VIT_00s0211g00120 – Serine hydroxymethyltransferase in Vitis vinifera [D7T5C1]

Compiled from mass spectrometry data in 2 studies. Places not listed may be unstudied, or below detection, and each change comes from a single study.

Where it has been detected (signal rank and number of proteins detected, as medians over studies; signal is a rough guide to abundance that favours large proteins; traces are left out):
* leaf	#16 of 2900 (1 study)
* leaf (Vitis vinifera with Grapevine red blotch virus)	#18 of 3000 (1 study)
* young leaf	#40 of 2400 (1 study)
* young leaf (Vitis vinifera with Grapevine red blotch virus)	#45 of 2400 (1 study)
* leaf petiole (Vitis vinifera with Grapevine red blotch virus)	#180 of 4000 (1 study)
* leaf petiole	#240 of 3900 (1 study)
* berry skin (Vitis vinifera with Vitis berlandieri with Vitis riparia)	#590 of 1000 (1 study)
* berry skin	#640 of 940 (1 study)